# Ighg1 (Ig gamma-1 chain C region secreted form) in Mus musculus

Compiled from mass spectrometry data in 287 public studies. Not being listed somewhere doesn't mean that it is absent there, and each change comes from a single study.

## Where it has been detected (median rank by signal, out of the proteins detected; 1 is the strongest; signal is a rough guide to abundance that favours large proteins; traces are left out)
• ascites; no. 24 of 1500 (2 studies, 4 to 43)
• blood plasma; no. 42 of 420 (17 studies, middle half 33 to 54)
• peritoneal fluid; no. 32 of 160 (1 study)
• blood plasma (Mus musculus with Candida albicans); no. 58 of 450 (1 study)
• blood serum; no. 58 of 430 (6 studies, 24 to 340)
• bloodstream-form parasites (Trypanosoma brucei brucei with Mus musculus); no. 200 of 5300 (1 study)
• bronchoalveolar lavage fluid; no. 63 of 320 (5 studies, 45 to 140)
• amniotic fluid; no. 84 of 530 (1 study)
• subcutaneous white adipose tissue; no. 320 of 6900 (2 studies, 300 to 340)
• rectus femoris muscle; no. 200 of 2700 (1 study)
• subcutaneous adipose tissue; no. 330 of 6200 (2 studies, 320 to 340)
• visceral adipose tissue; no. 370 of 6300 (2 studies, 280 to 450)
• cerebrospinal fluid; no. 170 of 900 (8 studies, middle half 110 to 280)
• sciatic nerve; no. 490 of 6400 (5 studies, 320 to 730)
• brain interstitial fluid; no. 160 of 510 (1 study)
• gonadal white adipose tissue; no. 240 of 1000 (1 study)
• fetal liver HSPCs; no. 510 of 3800 (1 study)
• aorta; no. 380 of 1900 (5 studies, 89 to 1400)
• thoracic aorta; no. 820 of 7900 (1 study)
• ileum; no. 380 of 1600 (1 study)
• epididymal white adipose tissue; no. 720 of 4600 (4 studies, 220 to 1000)
• cecal submucosal edema; no. 500 of 2100 (1 study)
• lung; no. 840 of 5700 (13 studies, middle half 590 to 1500)
• brown adipose tissue; no. 760 of 4300 (11 studies, middle half 700 to 1200)
• right ventricle; no. 880 of 4600 (3 studies, 710 to 1400)
• muscle; no. 800 of 3500 (1 study)
• kidney cortex; no. 550 of 1700 (1 study)
• adipose tissue; no. 1100 of 6500 (1 study)
• heart; no. 920 of 3600 (24 studies, middle half 580 to 1300)
• lineage-negative bone marrow cells; no. 1000 of 4000 (1 study)
• ileum (Mus musculus with Schistosoma mansoni); no. 540 of 1100 (1 study)
• spinal cord; no. 940 of 3300 (4 studies, 430 to 3400)
• synovial fluid; no. 730 of 2000 (1 study)
• stomach; no. 1600 of 8000 (2 studies, 970 to 2100)
• ovary; no. 1400 of 6900 (2 studies, 910 to 2000)
• dorsal root ganglion; no. 1600 of 8800 (2 studies, 880 to 2400)
• skeletal muscle fibers; no. 760 of 1800 (1 study)
• skin; no. 910 of 2600 (4 studies, 370 to 1300)
• left ventricle; no. 1300 of 4600 (5 studies, 760 to 1800)
• saliva; no. 1000 of 2700 (1 study)
• spleen; no. 1700 of 7800 (8 studies, middle half 940 to 2600)
• heart infarct border zone; no. 1000 of 2900 (1 study)
• testis; no. 1400 of 5200 (7 studies, 850 to 2400)
• paw skin; no. 1700 of 6900 (2 studies, 1000 to 2300)
• back skin; no. 1200 of 3600 (1 study)
• submandibular gland; no. 1300 of 3900 (1 study)
• sublingual gland; no. 1300 of 3900 (1 study)
• gastrocnemius muscle; no. 1200 of 3100 (6 studies, 440 to 2200)
• aortic arch; no. 800 of 1300 (2 studies, 170 to 1400)
• intestine; no. 1900 of 7600 (3 studies, 590 to 3600)
• cecal contents (microbial community with Mus musculus); no. 1000 of 1800 (1 study)
• soleus muscle; no. 1600 of 4500 (6 studies, 250 to 2400)
• heart left ventricle; no. 1600 of 4700 (2 studies, 1300 to 2000)
• skeletal muscle; no. 1300 of 3000 (12 studies, middle half 760 to 1400)
• alveolar macrophages; no. 1500 of 4000 (1 study)
• liver; no. 1700 of 4800 (65 studies, middle half 1300 to 2400)
• adult worm (Schistosoma mansoni with Mus musculus); no. 880 of 1300 (1 study)
• blood basophils; no. 1500 of 3700 (1 study)
• forepaw; no. 1100 of 1800 (1 study)
• kidney; no. 1900 of 5200 (17 studies, middle half 1400 to 2900)
• reticulocytes; no. 1200 of 2000 (1 study)
• prostate; no. 1500 of 3100 (2 studies, 1300 to 1700)
• pancreas; no. 2400 of 7400 (2 studies, 2300 to 2500)
• neuroblastoma tumor; no. 2700 of 8200 (2 studies, 1300 to 4100)
• tibialis anterior muscle; no. 1600 of 3000 (1 study)
• kidney glomerulus; no. 2800 of 8800 (1 study)
• lung neutrophils; no. 1900 of 3800 (1 study)
• brainstem; no. 1800 of 3300 (1 study)
• lung tumor; no. 2200 of 5000 (2 studies, 550 to 3800)
• splenic red pulp macrophages; no. 2600 of 6400 (1 study)
• cecum; no. 2100 of 4200 (1 study)
• cortex; no. 2700 of 6700 (1 study)
• colon; no. 2100 of 3900 (7 studies, 200 to 3100)
• quadriceps muscle; no. 1900 of 3100 (1 study)
• gonadal white adipocytes; no. 3100 of 7600 (1 study)
• cerebral cortex; no. 3000 of 6900 (2 studies, 2900 to 3100)
• cerebellum; no. 2200 of 3600 (3 studies, 770 to 2400)
• jejunum; no. 3300 of 7600 (2 studies, 1200 to 5400)
• frontal cortex; no. 2400 of 4200 (1 study)
• Paneth cells; no. 2500 of 4600 (1 study)
• liver endothelial cells; no. 2600 of 4100 (1 study)
• glomerulus; no. 3400 of 6300 (3 studies, 3100 to 4300)
• peritoneal mast cells; no. 2900 of 4700 (1 study)
• peritoneal macrophages; no. 3600 of 6800 (1 study)
• diaphragm; no. 3400 of 6100 (1 study)
• embryo; no. 3300 of 5700 (1 study)
• colon (Mus musculus with Citrobacter rodentium); no. 3000 of 4700 (1 study)
• hippocampus; no. 3700 of 6700 (4 studies, 1900 to 4300)
• glomeruli; no. 4600 of 9700 (1 study)
• Paneth cells (Mus musculus with Salmonella enterica); no. 3200 of 4600 (1 study)
• small intestine; no. 3900 of 6900 (1 study)
• brain; no. 3700 of 5700 (10 studies, middle half 2000 to 4100)
• blood progenitor cells; no. 5000 of 8300 (1 study)
• embryo head; no. 4900 of 7400 (1 study)

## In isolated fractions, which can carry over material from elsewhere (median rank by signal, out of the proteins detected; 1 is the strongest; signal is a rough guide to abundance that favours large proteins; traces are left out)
• brain microvessels, microvascular fragments; no. 83 of 9100 (1 study)
• blood serum, extracellular vesicles (Mus musculus with Leishmania infantum); no. 23 of 280 (1 study)
• blood plasma, extracellular vesicles; no. 52 of 1200 (2 studies, 13 to 91)
• blood serum, depleted of abundant proteins; no. 52 of 570 (3 studies, 37 to 140)
• blood plasma, depleted of abundant proteins; no. 25 of 87 (1 study)
• blood serum, glycoprotein enrichment; no. 72 of 600 (1 study)
• blood serum, HDL; no. 77 of 610 (1 study)
• Engelbreth-Holm-Swarm sarcoma, extracellular matrix; no. 220 of 1600 (1 study)
• blood serum, VLDL; no. 230 of 960 (1 study)
• liver, cytoplasm; no. 1400 of 6600 (1 study)
• heart left ventricle, soluble fraction; no. 1500 of 5500 (1 study)

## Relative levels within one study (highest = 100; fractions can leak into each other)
• liver 100, kidney 99, brain 33
• sciatic nerve 100, dorsal root ganglion 49, paw skin 37, dorsal spinal cord 12

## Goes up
• primary B cells from mouse lymph nodes, activated in culture; LPS + IL-4 stimulation vs naive: 1.8× (n=3)
• CD19+ B cells sorted from lymph nodes of adult C57BL/6 mice; LPS and IL-4 (24 h) vs naive: 2.2× (n=3)
• B cells purified from lymph nodes of adult C57BL/6 mice; anti-CD40 (40 h) vs naive: 4.6× (n=3)
• B cells purified from lymph nodes of adult C57BL/6 mice; anti-CD40 + IL-4 (40 h) vs naive: 2.2× (n=3)
• B cells purified from lymph nodes of adult C57BL/6 mice; anti-IgM (40 h) vs naive: 1.9× (n=3)
• B cells purified from lymph nodes of adult C57BL/6 mice; anti-IgM + anti-CD40 (40 h) vs naive: 2.5× (n=3)
• blood plasma of mice; Stab2 knockout vs wild type: 2× (n=5)
• serum of adult male DBA/2 mice; malaria-associated ARDS at 9 days post-infection vs uninfected control: 3.2× (n=4)
• TCA/acetone-precipitated serum of adult male DBA/2 mice; malaria-associated ARDS at 9 days post-infection vs uninfected control: 2.5× (n=4)
• serum of mice; H. pylori gavage (4 weeks) vs water gavage: 220× (n=6)
• decellularized extracellular matrix of colon from mice; DSS colitis day 80 vs healthy: 3.2× (n=5)
• isolated glomeruli from kidneys of mice; nephrin immunization vs PBS control: 16× (n=6)
• paraffin-embedded ileum of female C57BL/6 mice; Schistosoma mansoni infection (7 weeks) vs uninfected: quantified only in week 7 infected (n=3)
• paraffin-embedded ileum of female C57BL/6 mice; 7 weeks vs 5 weeks after Schistosoma mansoni infection: 6.3× (n=3)
• kidney of adult mice; unilateral ureteral obstruction vs sham operation: 5× (n=5)
• liver of adult mice fed a high-fat, high-fructose, high-cholesterol (HFFC) diet; arachidonic acid-rich ARASCO oil diet vs standard HFFC diet, in Faah S268D knock-in mice: 1.9× (n=7)
• liver of adult male CD2F1 mice; C26 tumour-bearing cachexia vs PBS control, both vehicle-treated: 2.2× (n=4)
• lung tissue of mice; bleomycin vs saline, in Vcan heterozygous mice: 4.7× (n=3)
• lung of adult C57BL/6J mice; bleomycin (21 days) vs PBS, in wild type: 2.2× (n=3)
• FACS-sorted microglia from brains of adult C57BL/6 mice; human P301L tau AAV vs control AAV, without prior alcohol: 1.6× (n=15)
• pancreas of mice; cerulein-induced acute pancreatitis vs sham: 3.6× (n=6)
• paw skin (dermis and epidermis) of C57BL/6J mice; 14-week-old vs 4-week-old females: 2.9× (n=4)
• right ventricle of male C57BL/6J mice; old (20 months) vs young (3 months): 1.6× (n=5)
• sciatic nerve of C57BL/6J mice; 14-week-old vs 4-week-old females: 2× (n=3)
• skin of mice; skin incision vs sham: 2.2× (n=3)
• back skin of adult mice; imiquimod with vehicle gel vs vehicle gel only: 2.4× (n=6)
• spleen of C57BL/6J mice; 8 weeks vs 4 weeks of age: 2.9× (n=10)
• testis of 11-month-old male mice; human aromatase overexpression (AROM+) vs wild type: 6.6× (n=3)

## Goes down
• amniotic fluid of mouse fetuses; day 15 vs day 13: 1.8× (n=3)
• blood plasma of UM-HET3 mice; rapamycin vs control: 4.4× (n=26)
• blood plasma of C57BL/6 (Black) mice; 5 days after Trypanosoma brucei brucei infection vs before infection, in control Black mice: 2.7× (n=4)
• blood plasma of haptoglobin-knockout mice; 5 days after Trypanosoma brucei brucei infection vs before infection, in haptoglobin-knockout mice: 2.2× (n=4)
• FACS-sorted blood progenitor cells from mice; GATA-2 -77 enhancer mutant vs wild type: 2.2× (n=3)
• cerebrospinal fluid of 3-month-old C57BL/6J mice; pexidartinib (PLX3397) microglia depletion vs untreated control: 2.6× (n=9)
• epididymal visceral white adipose tissue of mice; 4 weeks high-fat diet then 4 weeks chow vs 8 weeks regular chow: 1.6× (n=5)
• hearts of C57BL/6J mice; Ant1 knockout vs wild type: 4.7× (n=3)
• intestinal epithelial cells isolated from the colon of mice; wild-type Citrobacter rodentium infection vs uninfected: 1.8× (n=2)
• kidney of C57BL/6J mice; 4 weeks vs 1 week of age: 4.3× (n=10)
• Lin-negative leukemia stem cells sorted from spleens of leukemic mice; Slc6a6 (TauT) knockout vs wild type: 1.8× (n=5)
• liver of BALB/c nude mice; SEKI melanoma xenograft cachexia vs tumour-free controls, males: 1.8× (n=2)
• liver of mice; HPRT1 DsiRNA lipid nanoparticles vs no lipid nanoparticles, LDLR knockout: 11× (n=3)
• livers of adult female mice after 24 h fasting; hepatocyte Tsc1 knockout vs wild type: 1.5× (n=4)
• cytoplasmic fraction of livers from 3-month-old C57BL/6 mice; hepatocyte-specific Atg7 knockout vs control: 2.4×
• liver of mice; high-fat diet vs low-fat diet: 2× (n=5)
• lung of adult C57BL/6J mice; Adh5 knockout vs wild type, both bleomycin-treated: 1.4× (n=3)

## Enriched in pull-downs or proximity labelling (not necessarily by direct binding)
• chromatin immunoprecipitates from formaldehyde-crosslinked lung of C57BL/6N mice; CLOCK pull-down vs IgG control, ZT4: 2.9× (n=3)
• chromatin immunoprecipitates from formaldehyde-crosslinked lung of C57BL/6N mice; CLOCK pull-down vs IgG control, ZT7: 2.6× (n=3)

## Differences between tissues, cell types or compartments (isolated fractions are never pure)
• Mus musculus; dorsal spinal cord vs dorsal root ganglia: 3.1× lower (n=6)
• Mus musculus; kidney vs brain: 1.9× higher (n=2)
• Mus musculus; kidney vs brain: 2.9× higher (n=2)
• Mus musculus nuclear extract; kidney vs liver, ZT4: quantified only in Kidney ZT4 (n=3)
• Mus musculus; liver vs brain: 2.2× higher (n=2)
• Mus musculus; liver vs brain: 3× higher (n=2)